**Mus musculus Plcxd2 – PI-PLC X domain-containing protein 2**

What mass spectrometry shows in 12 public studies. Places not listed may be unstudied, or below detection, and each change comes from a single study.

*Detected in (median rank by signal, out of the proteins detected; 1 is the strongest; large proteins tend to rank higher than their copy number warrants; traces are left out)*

* skin: #2400 of 5500 (2 studies, 1200 to 3700)
* primary neurons: #3300 of 9200 (1 study)
* retina: #4100 of 7300 (3 studies, 2400 to 5200)
* liver: #4700 of 7900 (2 studies, 4500 to 4900)
* intestine: #5100 of 8000 (1 study)
* brain: #6300 of 9400 (1 study)

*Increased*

* liver of mice fed a choline-deficient, L-amino acid-defined, high-fat diet; Cideb ASO vs control ASO, both on CDAHFD: 1.5x (n=6)
* liver of male C57BL/6 mice; NPLC0393 vs no NPLC0393, both with CCl4: 2x (n=3)

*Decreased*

* liver of male C57BL/6 mice; CCl4 vs olive oil control: 1.3x (n=3)
* liver of mice; high-fat diet vs normal chow diet: 1.6x (n=8)